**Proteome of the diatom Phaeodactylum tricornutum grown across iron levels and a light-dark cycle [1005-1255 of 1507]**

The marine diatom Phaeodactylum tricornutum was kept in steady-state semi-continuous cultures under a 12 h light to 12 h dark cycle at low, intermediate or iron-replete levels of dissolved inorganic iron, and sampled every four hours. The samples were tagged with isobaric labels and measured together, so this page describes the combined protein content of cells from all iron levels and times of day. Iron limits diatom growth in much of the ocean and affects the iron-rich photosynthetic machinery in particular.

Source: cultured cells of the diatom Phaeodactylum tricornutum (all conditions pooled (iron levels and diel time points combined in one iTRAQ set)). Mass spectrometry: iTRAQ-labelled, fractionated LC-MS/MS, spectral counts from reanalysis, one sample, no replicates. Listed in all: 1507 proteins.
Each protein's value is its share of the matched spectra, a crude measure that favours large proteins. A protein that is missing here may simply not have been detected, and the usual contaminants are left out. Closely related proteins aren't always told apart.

PTTT1_LOCUS41032 (ABC transmembrane type-1 domain-containing protein) [A0A8J9TAL0]: 0.021%; PTTT1_LOCUS11168 (Acetyl-coenzyme A carboxylase carboxyl transferase subunit beta domain-containing protein) [A0A8J9X1Y7]: 0.021%; PTTT1_LOCUS13760 (AP complex subunit sigma) [A0A8J9X337]: 0.021%; PTTT1_LOCUS5046 (Helicase C-terminal domain-containing protein) [A0A8J9X348]: 0.021%; PTTT1_LOCUS35098 (PPIase cyclophilin-type domain-containing protein) [A0A8J9X5N2]: 0.021%; PTTT1_LOCUS21637 (Signal peptide peptidase) [A0A8J9T571]: 0.021%; PTTT1_LOCUS31945 (Pyruvate kinase barrel domain-containing protein) [A0A8J9T940]: 0.021%; PTTT1_LOCUS33226 (Elongation factor P) [A0A8J9TGI2]: 0.021%; PTTT1_LOCUS6823 (Ras-related GTP-binding protein) [A0A8J9TES4]: 0.021%; PTTT1_LOCUS27592 (Adaptor protein ClpS core domain-containing protein) [A0A8J9T5B5]: 0.021%; PTTT1_LOCUS48583 (Leucine-rich repeat-containing N-terminal plant-type domain-containing protein) [A0A8J9T5U5]: 0.021%; PTTT1_LOCUS6917 (SHSP domain-containing protein) [A0A8J9TET6]: 0.021%; PTTT1_LOCUS49140 (Phosphoglucomutase) [A0A8J9T607]: 0.021%; PTTT1_LOCUS55175 (Nuclear pore localisation protein NPL4 C-terminal domain-containing protein) [A0A8J9TH40]: 0.021%; PTTT1_LOCUS11908 (PAS domain-containing protein) [A0A8J9TH90]: 0.021%; PTTT1_LOCUS25054 (Chalcone isomerase domain-containing protein) [A0A8J9TMZ6]: 0.021%; PTTT1_LOCUS54555 (Uncharacterized protein) [A0A8J9TPH3]: 0.021%; PTTT1_LOCUS39446 (Branched-chain-amino-acid aminotransferase) [A0A8J9TU29]: 0.021%.
PTTT1_LOCUS52544 (Transmembrane protein) [A0A8J9TZI9]: 0.021%; PTTT1_LOCUS2786 (Uncharacterized protein) [A0A8J9X0B3]: 0.021%; PTTT1_LOCUS773 (Uncharacterized protein) [A0A8J9WZX8]: 0.021%; PTTT1_LOCUS52155 (60S ribosomal protein L38) [A0A8J9T735]: 0.021%; PTTT1_LOCUS5190 (ribose-phosphate diphosphokinase) [A0A8J9X358]: 0.021%; PTTT1_LOCUS19832 (Uncharacterized protein) [A0A8J9X2Y2]: 0.021%; PTTT1_LOCUS34190 (Methenyltetrahydrofolate cyclohydrolase) [A0A8J9X5X9]: 0.021%; PTTT1_LOCUS34871 (Uncharacterized protein) [A0A8J9S9F2]: 0.021%; PTTT1_LOCUS7355 (protein xylosyltransferase) [A0A8J9SZM0]: 0.021%; PTTT1_LOCUS23417 (Protein kinase domain-containing protein) [A0A8J9SW98]: 0.021%; PTTT1_LOCUS4579 (dihydrofolate reductase) [A0A8J9SVR0]: 0.021%; PTTT1_LOCUS15893 (Isocitrate lyase) [A0A8J9SJ98]: 0.021%; PTTT1_LOCUS51864 (Protein RER1) [A0A8J9SIA0]: 0.021%; PTTT1_LOCUS12409 (Uncharacterized protein) [A0A8J9SHY1]: 0.021%; PTTT1_LOCUS30260 (Protein HID1) [A0A8J9SBW7]: 0.021%; PTTT1_LOCUS21445 (Uncharacterized protein) [A0A8J9S8L0]: 0.021%; PTTT1_LOCUS19534 (ABC transporter domain-containing protein) [A0A8J9T204]: 0.021%; PTTT1_LOCUS15895 (Uncharacterized protein) [A0A8J9S2X2]: 0.021%.
PTTT1_LOCUS1387 (NADP-dependent oxidoreductase domain-containing protein) [A0A8J9S1F0]: 0.021%; PTTT1_LOCUS22573 (Peptidase M50 domain-containing protein) [A0A8J9S6T3]: 0.021%; PTTT1_LOCUS50728 (RSE1/DDB1/CPSF1 C-terminal domain-containing protein) [A0A8J9X8A0]: 0.021%; PTTT1_LOCUS26659 (Uncharacterized protein) [A0A8J9X5L1]: 0.021%; PTTT1_LOCUS2466 (Uncharacterized protein) [A0A8J9X2L6]: 0.021%; PTTT1_LOCUS4181 (HMG box domain-containing protein) [A0A8J9X166]: 0.021%; PTTT1_LOCUS12679 (Ketoreductase domain-containing protein) [A0A8J9T1X4]: 0.021%; PTTT1_LOCUS16618 (tRNA (guanine(26)-N(2))-dimethyltransferase) [A0A8J9T3D8]: 0.021%; PTTT1_LOCUS18377 (DUF305 domain-containing protein) [A0A8J9T428]: 0.021%; PTTT1_LOCUS39333 (Uncharacterized protein) [A0A8J9X6E8]: 0.021%; PTTT1_LOCUS766 (Uncharacterized protein) [A0A8J9X2A0]: 0.021%; PTTT1_LOCUS53182 (START domain-containing protein) [A0A8J9SHF1]: 0.021%; FCPA (Fucoxanthin-chlorophyll a-c binding protein A, chloroplastic) [Q08584]: 0.021%; PTTT1_LOCUS38410 (1-acyl-sn-glycerol-3-phosphate acyltransferase) [A0A8J9T237]: 0.021%; PTTT1_LOCUS52444 (Pentapeptide repeat-containing protein) [A0A8J9XA72]: 0.021%; PTTT1_LOCUS48121 (ATP-dependent Clp protease proteolytic subunit) [A0A8J9X9F4]: 0.021%; PTTT1_LOCUS27665 (Uncharacterized protein) [A0A8J9X7S6]: 0.021%; PTTT1_LOCUS15548 (Ricin B lectin domain-containing protein) [A0A8J9X5B2]: 0.021%.
PTTT1_LOCUS31219 (t-SNARE coiled-coil homology domain-containing protein) [A0A8J9T8U2]: 0.021%; PTTT1_LOCUS14520 (Nucleoside phosphorylase domain-containing protein) [A0A8J9X545]: 0.021%; PTTT1_LOCUS13986 (UBC core domain-containing protein) [A0A8J9X513]: 0.021%; PTTT1_LOCUS13454 (Uncharacterized protein) [A0A8J9X2C6]: 0.021%; PTTT1_LOCUS7833 (Methyltransferase type 11 domain-containing protein) [A0A8J9X1U8]: 0.021%; PTTT1_LOCUS34632 (50S ribosomal protein L20) [A0A8J9TRZ8]: 0.021%; PTTT1_LOCUS50457 (Ketoreductase domain-containing protein) [A0A8J9TMW8]: 0.021%; PTTT1_LOCUS19822 (ArsA/GET3 Anion-transporting ATPase-like domain-containing protein) [A0A8J9TKK7]: 0.021%; PTTT1_LOCUS1565 (CDP-diacylglycerol--glycerol-3-phosphate 3-phosphatidyltransferase) [A0A8J9WYI0]: 0.021%; PTTT1_LOCUS17455 (Gamma carbonic anhydrase) [A0A8J9T3R0]: 0.021%; PTTT1_LOCUS27516 (UV excision repair protein RAD23) [A0A8J9X7R5]: 0.021%; PTTT1_LOCUS2500 (Large ribosomal subunit protein uL23m) [A0A8J9S1T4]: 0.021%; PTTT1_LOCUS39261 (DUF6817 domain-containing protein) [A0A8J9SSX1]: 0.021%; PTTT1_LOCUS25302 (Transcriptional regulatory protein) [A0A8J9SMU9]: 0.021%; PTTT1_LOCUS9437 (Uncharacterized protein) [A0A8J9SGI1]: 0.021%; PTTT1_LOCUS46318 (P-type ATPase A domain-containing protein) [A0A8J9SEW3]: 0.021%; PTTT1_LOCUS42083 (Uncharacterized protein) [A0A8J9SCA4]: 0.021%; PTTT1_LOCUS27470 (ADP,ATP carrier protein) [A0A8J9S6X2]: 0.021%.
PTTT1_LOCUS15396 (Uncharacterized protein) [A0A8J9S3T3]: 0.021%; PTTT1_LOCUS2412 (Uncharacterized protein) [A0A8J9RY79]: 0.021%; PTTT1_LOCUS29072 (Uncharacterized protein) [A0A8J9SYK7]: 0.021%; psaC (Photosystem I iron-sulfur center) [A0A6B9XNF8]: 0.021%; PTTT1_LOCUS44471 (Uncharacterized protein) [A0A8J9XBA4]: 0.021%; PTTT1_LOCUS40782 (Plant heme peroxidase family profile domain-containing protein) [A0A8J9XAI2]: 0.021%; PTTT1_LOCUS54722 (Dihydroorotase) [A0A8J9X9I5]: 0.021%; PTTT1_LOCUS51080 (Uncharacterized protein) [A0A8J9X8U1]: 0.021%; PTTT1_LOCUS44005 (Cux N-terminal domain-containing protein) [A0A8J9X8Q2]: 0.021%; PTTT1_LOCUS52646 (2,4-dienoyl-CoA reductase [(3E)-enoyl-CoA-producing]) [A0A8J9X8L1]: 0.021%; PTTT1_LOCUS7939 (tRNA ligase phosphodiesterase domain-containing protein) [A0A8J9SX34]: 0.021%; PTTT1_LOCUS47929 (Redox-regulatory protein FAM213A) [A0A8J9T5K6]: 0.021%; PTTT1_LOCUS54138 (Uncharacterized protein) [A0A8J9SY86]: 0.021%; PTTT1_LOCUS422 (Uncharacterized protein) [A0A8J9WY94]: 0.021%; PTTT1_LOCUS34952 (40S ribosomal protein S15a) [A0A8J9SRD7]: 0.021%; PTTT1_LOCUS33227 (Translation elongation factor KOW-like domain-containing protein) [A0A8J9X6R6]: 0.021%; nad11-a (Complex I-75kD) [F1DGQ2]: 0.021%; PTTT1_LOCUS51846 (Clp ATPase C-terminal domain-containing protein) [A0A8J9XCV7]: 0.021%.
PTTT1_LOCUS49437 (Altered inheritance of mitochondria protein 24, mitochondrial) [A0A8J9X6V6]: 0.021%; PTTT1_LOCUS8106 (Uncharacterized protein) [A0A8J9X3R4]: 0.021%; PTTT1_LOCUS1494 (FAD-binding domain-containing protein) [A0A8J9WYH3]: 0.021%; PTTT1_LOCUS46913 (Gelsolin-like domain-containing protein) [A0A8J9TX63]: 0.021%; PTTT1_LOCUS30288 (FYVE-type domain-containing protein) [A0A8J9T6C5]: 0.021%; PTTT1_LOCUS37018 (Uncharacterized protein) [A0A8J9TSZ6]: 0.021%; PTTT1_LOCUS55454 (Uncharacterized protein) [A0A8J9TPW6]: 0.021%; PTTT1_LOCUS52966 (Acyltransferase 3 domain-containing protein) [A0A8J9TNS5]: 0.021%; PTTT1_LOCUS43532 (Methyltransferase type 11 domain-containing protein) [A0A8J9TKD3]: 0.021%; PTTT1_LOCUS9472 (Uncharacterized protein) [A0A8J9TG14]: 0.021%; PTTT1_LOCUS47681 (Uncharacterized protein) [A0A8J9TEG4]: 0.021%; PTTT1_LOCUS21816 (Peptidase C14 caspase domain-containing protein) [A0A8J9TCA6]: 0.021%; PTTT1_LOCUS2372 (GRIP domain-containing protein) [A0A8J9T4M7]: 0.021%; PTTT1_LOCUS37814 (Globin family profile domain-containing protein) [A0A8J9TB17]: 0.021%; PTTT1_LOCUS9913 (Pirin) [A0A8J9T0R1]: 0.021%; PTTT1_LOCUS12717 (MoaB/Mog domain-containing protein) [A0A8J9X287]: 0.021%; PTTT1_LOCUS53430 (J domain-containing protein) [A0A8J9SJW3]: 0.021%; PTTT1_LOCUS20348 (Threonine synthase N-terminal domain-containing protein) [A0A8J9SKX7]: 0.021%.
rps4 (Ribosomal protein S4) [F1DGN7]: 0.021%; PTTT1_LOCUS14864 (Uncharacterized protein) [A0A8J9X570]: 0.021%; PTTT1_LOCUS22175 (t-SNARE coiled-coil homology domain-containing protein) [A0A8J9X4N2]: 0.021%; PTTT1_LOCUS19520 (tryptophan--tRNA ligase) [A0A8J9X460]: 0.021%; PTTT1_LOCUS25338 (PH domain-containing protein) [A0A8J9X2X6]: 0.021%; PTTT1_LOCUS1815 (Cleavage/polyadenylation specificity factor A subunit N-terminal domain-containing protein) [A0A8J9X0R6]: 0.021%; PTTT1_LOCUS22115 (Uncharacterized protein) [A0A8J9T2X3]: 0.021%; PTTT1_LOCUS46069 (RuvB-like helicase) [A0A8J9TL99]: 0.021%; PTTT1_LOCUS19747 (PPIase cyclophilin-type domain-containing protein) [A0A8J9TKJ6]: 0.021%; PTTT1_LOCUS41896 (J domain-containing protein) [A0A8J9TJS1]: 0.021%; PTTT1_LOCUS41285 (Uncharacterized protein) [A0A8J9TJJ3]: 0.021%; PTTT1_LOCUS49232 (Aspartyl-tRNA synthetase) [A0A8J9TF04]: 0.021%; PTTT1_LOCUS17788 (Cleavage and polyadenylation specificity factor subunit 2) [A0A8J9TAX0]: 0.021%; PTTT1_LOCUS16606 (Phosphoinositide phospholipase C) [A0A8J9STL4]: 0.021%; PTTT1_LOCUS6695 (Uncharacterized protein) [A0A8J9SF74]: 0.021%; PTTT1_LOCUS3804 (Uncharacterized protein) [A0A8J9SE19]: 0.021%; PTTT1_LOCUS35464 (Prolyl 4-hydroxylase alpha subunit) [A0A8J9SBU9]: 0.021%; PTTT1_LOCUS30434 (UMP-CMP kinase) [A0A8J9SBY4]: 0.021%.
PTTT1_LOCUS25346 (Uncharacterized protein) [A0A8J9TDP9]: 0.021%; PTTT1_LOCUS3362 (Thioredoxin domain-containing protein) [A0A8J9WZQ0]: 0.021%; PTTT1_LOCUS46609 (RNA helicase) [A0A8J9SVH6]: 0.021%; PTTT1_LOCUS27099 (SAM-dependent MTase RsmB/NOP-type domain-containing protein) [A0A8J9X7N2]: 0.021%; PTTT1_LOCUS15624 (Serine/threonine-protein phosphatase) [A0A8J9X2Q0]: 0.021%; PTTT1_LOCUS24398 (Uncharacterized protein) [A0A8J9TDA9]: 0.021%; PTTT1_LOCUS36063 (Peptidase C19 ubiquitin carboxyl-terminal hydrolase domain-containing protein) [A0A8J9TAF7]: 0.021%; PTTT1_LOCUS51482 (MIF4G-like type 1 domain-containing protein) [A0A8J9SFS0]: 0.021%; PTTT1_LOCUS45560 (NnrU domain-containing protein) [A0A8J9SEL6]: 0.021%; PTTT1_LOCUS45492 (AAA+ ATPase domain-containing protein) [A0A8J9TDQ1]: 0.021%; PTTT1_LOCUS33947 (Glycosyltransferase family 92 protein) [A0A8J9TGT8]: 0.021%; PTTT1_LOCUS47399 (Uncharacterized protein) [A0A8J9SF99]: 0.021%; PTTT1_LOCUS12233 (Uncharacterized protein) [A0A8J9T1R2]: 0.021%; PTTT1_LOCUS26136 (Uncharacterized protein) [A0A8J9TNI0]: 0.021%; PTTT1_LOCUS43282 (succinate dehydrogenase) [A0A8J9SUC5]: 0.021%; PTTT1_LOCUS1424 (Uncharacterized protein) [A0A8J9SUD2]: 0.021%; PTTT1_LOCUS44584 (Ribosomal protein L15) [A0A8J9SUR5]: 0.021%; PTTT1_LOCUS24149 (Uncharacterized protein) [A0A8J9SWI7]: 0.021%.
PTTT1_LOCUS55565 (Glycerate dehydrogenase) [A0A8J9XAX0]: 0.021%; PTTT1_LOCUS25126 (Histone H2A) [A0A8J9X5B1]: 0.021%; pt43232 (Limiting CO2-inducible protein B/C beta carbonyic anhydrase domain-containing protein) [A0A173LZ11]: 0.021%; rps20 (Small ribosomal subunit protein bS20c) [A0A6B9XQW1]: 0.021%; rpoA (DNA-directed RNA polymerase subunit alpha) [A0A6B9XTD9]: 0.021%; PTTT1_LOCUS21176 (Uncharacterized protein) [A0A8J9S4J6]: 0.021%; PTTT1_LOCUS11834 (Uncharacterized protein) [A0A8J9S571]: 0.021%; PTTT1_LOCUS43134 (Flagellar associated protein) [A0A8J9SCN9]: 0.021%; PTTT1_LOCUS50333 (LRRK2 ARM repeat domain-containing protein) [A0A8J9SGE6]: 0.021%; PTTT1_LOCUS54526 (Fumarate hydratase) [A0A8J9SH13]: 0.021%; PTTT1_LOCUS46883 (Uncharacterized protein) [A0A8J9SHP1]: 0.021%; PTTT1_LOCUS52094 (Cytochrome c domain-containing protein) [A0A8J9SJG0]: 0.021%; PTTT1_LOCUS13129 (Trehalose 6-phosphate phosphatase) [A0A8J9SSB6]: 0.021%; PTTT1_LOCUS7846 (Bifunctional lysine-specific demethylase and histidyl-hydroxylase) [A0A8J9SX23]: 0.021%; PTTT1_LOCUS13957 (Tetrapyrrole methylase domain-containing protein) [A0A8J9T9G2]: 0.021%; PTTT1_LOCUS12244 (Large ribosomal subunit protein bL12 C-terminal domain-containing protein) [A0A8J9T8U6]: 0.021%; PTTT1_LOCUS49118 (Uncharacterized protein) [A0A8J9XCA2]: 0.021%; PTTT1_LOCUS33972 (Proteasome alpha-type subunits domain-containing protein) [A0A8J9X921]: 0.021%.
PTTT1_LOCUS30798 (Rhodanese domain-containing protein) [A0A8J9SZ64]: 0.021%; PTTT1_LOCUS26898 (Uncharacterized protein) [A0A8J9X7L7]: 0.021%; PTTT1_LOCUS47649 (Small ribosomal subunit protein mS35 mitochondrial conserved domain-containing protein) [A0A8J9T5H3]: 0.021%; PTTT1_LOCUS14050 (Uncharacterized protein) [A0A8J9T9G9]: 0.021%; PTTT1_LOCUS38480 (Uncharacterized protein) [A0A8J9T9H6]: 0.021%; PTTT1_LOCUS40021 (E3 ubiquitin-protein ligase) [A0A8J9TA71]: 0.021%; PTTT1_LOCUS14062 (PPM-type phosphatase domain-containing protein) [A0A8J9TI54]: 0.021%; PTTT1_LOCUS39896 (Uncharacterized protein) [A0A8J9TJ17]: 0.021%; PTTT1_LOCUS25427 (Adenylate kinase active site lid domain-containing protein) [A0A8J9TN58]: 0.021%; PTTT1_LOCUS6681 (Bacterial surface antigen (D15) domain-containing protein) [A0A8J9X0C0]: 0.021%; PTTT1_LOCUS9432 (GHMP kinase C-terminal domain-containing protein) [A0A8J9X1K7]: 0.021%; PTTT1_LOCUS25086 (Phytanoyl-CoA dioxygenase) [A0A8J9X4C8]: 0.021%; PTTT1_LOCUS28382 (Chorismate synthase) [A0A8J9X4I6]: 0.021%; PTTT1_LOCUS43528 (Alpha/beta hydrolase fold-3 domain-containing protein) [A0A8J9X5X4]: 0.021%; PTTT1_LOCUS48567 (H15 domain-containing protein) [A0A8J9SW68]: 0.021%; PTTT1_LOCUS21096 (Guanine nucleotide-binding protein subunit beta-like protein) [A0A8J9X6C7]: 0.021%; PTTT1_LOCUS34628 (AB hydrolase-1 domain-containing protein) [A0A8J9X701]: 0.021%; PTTT1_LOCUS12005 (Uncharacterized protein) [A0A8J9S2W7]: 0.021%.
PTTT1_LOCUS9590 (Uncharacterized protein) [A0A8J9T0K9]: 0.021%; PTTT1_LOCUS40865 (Helicase C-terminal domain-containing protein) [A0A8J9X857]: 0.021%; PTTT1_LOCUS16430 (RRM domain-containing protein) [A0A8J9S4H4]: 0.021%; CYP97B2 (Carotenoid hydroxylase CYP97B2) [A0A3S7L8P2]: 0.021%; ycf3 (Photosystem I assembly protein Ycf3) [A0A6B9XSJ5]: 0.021%; PTTT1_LOCUS10630 (Amino acid transporter transmembrane domain-containing protein) [A0A8J9X4B4]: 0.021%; PTTT1_LOCUS2892 (Uncharacterized protein) [A0A8J9X0Y6]: 0.021%; PTTT1_LOCUS30592 (TPPC8 first Ig-like domain-containing protein) [A0A8J9SA05]: 0.021%; PTTT1_LOCUS27258 (Uncharacterized protein) [A0A8J9S8Q2]: 0.021%; PTTT1_LOCUS25098 (PUM-HD domain-containing protein) [A0A8J9S7U6]: 0.021%; rpl24 (Large ribosomal subunit protein uL24c) [A0A6B9XTC9]: 0.021%; PTTT1_LOCUS4008 (Uncharacterized protein) [A0A8J9RZM0]: 0.021%; PTTT1_LOCUS8940 (Ankyrin) [A0A8J9S0G6]: 0.021%; PTTT1_LOCUS15740 (Lumazine-binding domain-containing protein) [A0A8J9S2V5]: 0.021%; PTTT1_LOCUS55519 (beta-N-acetylhexosaminidase) [A0A8J9X965]: 0.021%; PTTT1_LOCUS7211 (Uncharacterized protein) [A0A8J9S3D6]: 0.021%; PTTT1_LOCUS17220 (Signal peptidase complex catalytic subunit SEC11) [A0A8J9S4E1]: 0.021%; PTTT1_LOCUS13384 (PPIase cyclophilin-type domain-containing protein) [A0A8J9S356]: 0.021%.
PTTT1_LOCUS17212 (General transcription factor TFIIB) [A0A8J9S4U6]: 0.021%; PTTT1_LOCUS22572 (Peptidase M50 domain-containing protein) [A0A8J9S511]: 0.021%; PTTT1_LOCUS45005 (Enhancer of mRNA-decapping protein 4 C-terminal domain-containing protein) [A0A8J9SUW7]: 0.021%; PTTT1_LOCUS13918 (ATP-dependent RNA helicase) [A0A8J9SSK9]: 0.021%; PTTT1_LOCUS32316 (Methylenetetrahydrofolate reductase (NAD(P)H)) [A0A8J9SQI1]: 0.021%; PTTT1_LOCUS23165 (BHLH domain-containing protein) [A0A8J9SM20]: 0.021%; PTTT1_LOCUS39519 (26S proteasome regulatory subunit Rpn6 N-terminal domain-containing protein) [A0A8J9SF09]: 0.021%; PTTT1_LOCUS48254 (protein-serine/threonine phosphatase) [A0A8J9SEI8]: 0.021%; PTTT1_LOCUS27126 (Glucose-methanol-choline oxidoreductase N-terminal domain-containing protein) [A0A8J9SAT9]: 0.021%; PTTT1_LOCUS25548 (DNA-directed RNA polymerase RpoA/D/Rpb3-type domain-containing protein) [A0A8J9SA78]: 0.021%; PTTT1_LOCUS28715 (MRPL25 domain-containing protein) [A0A8J9S9B4]: 0.021%; PTTT1_LOCUS30786 (COP9 signalosome complex subunit 8) [A0A8J9S803]: 0.021%; PTTT1_LOCUS24435 (Enoyl reductase (ER) domain-containing protein) [A0A8J9S7J4]: 0.021%; PTTT1_LOCUS21982 (Arginase) [A0A8J9S5Z0]: 0.021%; PTTT1_LOCUS52347 (Uncharacterized protein) [A0A8J9X7C9]: 0.021%; PTTT1_LOCUS44827 (Uncharacterized protein) [A0A8J9XBC8]: 0.016%; PTTT1_LOCUS51736 (methylcrotonoyl-CoA carboxylase) [A0A8J9XA21]: 0.016%; PTTT1_LOCUS50201 (Redoxin domain-containing protein) [A0A8J9X9T1]: 0.016%.
PTTT1_LOCUS54507 (methionine--tRNA ligase) [A0A8J9XDI1]: 0.016%; nad6 (NADH-ubiquinone oxidoreductase chain 6) [F1DGM1]: 0.016%; ptSLC4-6 (Solute carrier protein 4 family) [L8AX97]: 0.016%; PTTT1_LOCUS48030 (Uncharacterized protein) [A0A8J9X6N0]: 0.016%; PTTT1_LOCUS55343 (Translation initiation factor IF-3) [A0A8J9X9N0]: 0.016%; PTTT1_LOCUS48279 (NEDD8-activating enzyme E1 catalytic subunit) [A0A8J9X9G4]: 0.016%; PTTT1_LOCUS47883 (PsbP C-terminal domain-containing protein) [A0A8J9X9D9]: 0.016%; PTTT1_LOCUS48566 (H15 domain-containing protein) [A0A8J9X8E8]: 0.016%; PTTT1_LOCUS47964 (D-3-phosphoglycerate dehydrogenase) [A0A8J9X7U4]: 0.016%; PTTT1_LOCUS37829 (Calcineurin-like phosphoesterase domain-containing protein) [A0A8J9X7J8]: 0.016%; PTTT1_LOCUS43552 (CCR4-NOT transcription complex subunit 1) [A0A8J9X740]: 0.016%; PTTT1_LOCUS39565 (Geranylgeranyl diphosphate synthase) [A0A8J9X6V9]: 0.016%; PTTT1_LOCUS11858 (Exocyst complex component Sec8) [A0A8J9SYZ9]: 0.016%; PTTT1_LOCUS46801 (Proteasome endopeptidase complex) [A0A8J9X6G3]: 0.016%; PTTT1_LOCUS34483 (Uncharacterized protein) [A0A8J9T7V8]: 0.016%; PTTT1_LOCUS37616 (Signal recognition particle SRP54 helical bundle domain-containing protein) [A0A8J9X633]: 0.016%; PTTT1_LOCUS9340 (Uncharacterized protein) [A0A8J9S465]: 0.016%; PTTT1_LOCUS31367 (Trafficking protein particle complex subunit) [A0A8J9TQN1]: 0.016%.
PTTT1_LOCUS9578 (Nuclear pore complex protein) [A0A8J9SQN7]: 0.016%; PTTT1_LOCUS28278 (Nucleolar complex protein 3 homolog) [A0A8J9TPD8]: 0.016%; PTTT1_LOCUS16384 (Serine-tRNA synthetase type1 N-terminal domain-containing protein) [A0A8J9X3J7]: 0.016%; PTTT1_LOCUS7271 (Glycerol-3-phosphate dehydrogenase NAD-dependent C-terminal domain-containing protein) [A0A8J9S0X0]: 0.016%; PTTT1_LOCUS50236 (histidinol-phosphate transaminase) [A0A8J9SFB9]: 0.016%; PTTT1_LOCUS20218 (Uncharacterized protein) [A0A8J9SKV2]: 0.016%; PTTT1_LOCUS29220 (Uncharacterized protein) [A0A8J9SPE2]: 0.016%; PTTT1_LOCUS28052 (Helicase-associated domain-containing protein) [A0A8J9SY80]: 0.016%; PTTT1_LOCUS17080 (Uncharacterized protein) [A0A8J9T135]: 0.016%; PTTT1_LOCUS25920 (peptide-methionine (S)-S-oxide reductase) [A0A8J9TDY2]: 0.016%; PTTT1_LOCUS54434 (Uncharacterized protein) [A0A8J9U0G6]: 0.016%; PTTT1_LOCUS20516 (Man1/Src1 C-terminal domain-containing protein) [A0A8J9X693]: 0.016%; PTTT1_LOCUS24469 (Uncharacterized protein) [A0A8J9X2S0]: 0.016%; PTTT1_LOCUS46996 (HMG box domain-containing protein) [A0A8J9X7N9]: 0.016%; PTTT1_LOCUS34997 (Peptidase M41 domain-containing protein) [A0A8J9X4H5]: 0.016%; PTTT1_LOCUS13584 (DNA 3'-5' helicase) [A0A8J9X1V1]: 0.016%; PTTT1_LOCUS43580 (Large ribosomal subunit protein bL21m) [A0A8J9T413]: 0.016%.